Metabolites in Bifidobacterium animalis spent broth versus uninoculated culture medium

This comparison covers a Bifidobacterium animalis strain from the mouse intestine. It was grown without oxygen in brain heart infusion broth supplemented with cysteine, sulfide, hemin, menadione and mucin, and harvested at early plateau phase. The culture supernatant was compared against uninoculated broth, so decreases mark uptake from the medium and increases mark secretion.

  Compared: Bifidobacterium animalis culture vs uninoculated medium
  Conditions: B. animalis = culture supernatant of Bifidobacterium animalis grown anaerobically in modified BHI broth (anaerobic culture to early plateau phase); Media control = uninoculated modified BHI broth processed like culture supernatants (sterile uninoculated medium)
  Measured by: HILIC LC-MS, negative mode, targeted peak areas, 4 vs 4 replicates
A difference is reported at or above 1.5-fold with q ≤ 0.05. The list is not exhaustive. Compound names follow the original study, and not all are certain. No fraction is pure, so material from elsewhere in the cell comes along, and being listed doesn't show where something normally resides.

Of 107 compounds tested, 11 were higher and 9 lower in “B. animalis” than in “Media control”.

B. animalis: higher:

| Compound | Factor | Same direction in |
| --- | --- | --- |
| Glutamine | 120× | 4/4 |
| Glutathione | 46× | 4/4 |
| Cysteine | 21× | 4/4 |
| Deoxyuridine | 20× | 4/4 |
| N-Acetylcysteine | 14× | 4/4 |
| Guanine | 4.8× | 4/4 |
| N-Acetylmethionine | 3.4× | 4/4 |
| Hypoxanthine | 3× | 4/4 |
| Thymidine | 2.6× | 4/4 |
| N-Acetylglutamic acid | 2.1× | 4/4 |
| Proline | 1.9× | 4/4 |

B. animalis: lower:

| Name | Factor | Same direction in |
| --- | --- | --- |
| Inosine | 7900× | 2/2 |
| Adenosine | 940× | 2/2 |
| Xanthosine | 280× | 3/3 |
| Adenine | 200× | 4/4 |
| Uridine | 4.5× | 4/4 |
| Maleamic acid | 3.2× | 4/4 |
| Indolepyruvic acid | 2.7× | 4/4 |
| Indoxyl sulfate | 1.9× | 4/4 |

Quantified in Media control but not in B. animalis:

| Metabolite | Replicates detected |
| --- | --- |
| Guanosine | 4/4 |

Inosine, adenosine, xanthosine and adenine were drawn down by hundreds- to thousands-fold, and guanosine was not detected after growth. Glutamine, glutathione and cysteine built up. Only about 110 targeted metabolites were tested, so many consumed or released compounds are not covered.